## Pseudomonas putida PP_3095 Chaperone-associated ATPase, putative

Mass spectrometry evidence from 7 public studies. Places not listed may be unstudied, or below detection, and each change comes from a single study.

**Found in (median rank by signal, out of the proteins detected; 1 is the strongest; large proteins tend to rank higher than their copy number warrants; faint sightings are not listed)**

- cultured cells  no. 340 of 1800 (7 studies, 82 to 980)

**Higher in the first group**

- fleQ deletion vs parent strain [engineered Pseudomonas putida KT2440 strain 2162 cells]: 3.6-fold (n=4)
- acetate vs glucose as carbon source [Pseudomonas putida KT2440 wild-type strain cultures]: 1.6-fold (n=3)
- evolved strain LSM1 vs parental strain JE3692, both in glucose minimal medium [cells of engineered Pseudomonas putida KT2440 strains]: 2.1-fold (n=4)
- evolved strain LSM1 vs parental strain JE3692, both in high sugar mixture medium [cells of engineered Pseudomonas putida KT2440 strains]: 5.6-fold (n=4)
- 24 h vs 8 h in deepwell plates [Pseudomonas putida KT2440 engineered strain 2595]: 1.7-fold (n=3)
- 48 h vs 8 h in deepwell plates [Pseudomonas putida KT2440 engineered strain 2595]: 1.8-fold (n=3)
- 24 h vs 8 h in tubes [Pseudomonas putida KT2440 engineered strain 2595]: 1.6-fold (n=3)
- 48 h vs 8 h in tubes [Pseudomonas putida KT2440 engineered strain 2595]: 1.6-fold (n=3)

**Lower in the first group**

- gacA deletion vs parent strain [engineered Pseudomonas putida KT2440 strain 2162 cells]: 48-fold (n=4)
- 1 g/L isoprenol vs glucose [Pseudomonas putida KT2440 wild-type cells carrying plasmid pTE518]: 8.1-fold (n=2)
- acetate-evolved clone vs parental strain, both grown in 100 mM acetate [genome-reduced Pseudomonas putida KT2440 SEM1.4 cells grown on acetate minimal medium]: 51-fold (n=4)
- gacA E197K and fabB L77P double mutant vs parental strain, both grown in 100 mM acetate [genome-reduced Pseudomonas putida KT2440 SEM1.4 cells grown on acetate minimal medium]: 27-fold (n=4)